== Streptomyces coelicolor SCO5071 – Hydroxylacyl-CoA dehydrogenase ==

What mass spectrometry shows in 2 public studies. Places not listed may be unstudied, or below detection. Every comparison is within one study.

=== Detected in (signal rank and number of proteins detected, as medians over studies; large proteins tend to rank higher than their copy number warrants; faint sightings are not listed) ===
- cultured cells [#950 of 2000 (2 studies, 910 to 980)]

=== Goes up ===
- strain 2H1A vs wild type [Streptomyces coelicolor colonies grown on SFM agar]: 16x (n=3)
- strain 2H1I vs wild type [Streptomyces coelicolor colonies grown on SFM agar]: 11x (n=3)
- strain 8H1B vs wild type [Streptomyces coelicolor colonies grown on SFM agar]: 20x (n=3)
- strain 9H1A vs wild type [Streptomyces coelicolor colonies grown on SFM agar]: 13x (n=3)
- strain 9H1B vs wild type [Streptomyces coelicolor colonies grown on SFM agar]: 20x (n=3)
- atrA overexpression vs empty vector, both in scbA deletion strain, 27 h [Streptomyces coelicolor A3(2) scbA deletion strains grown on solid 79NG medium]: 13x (n=3)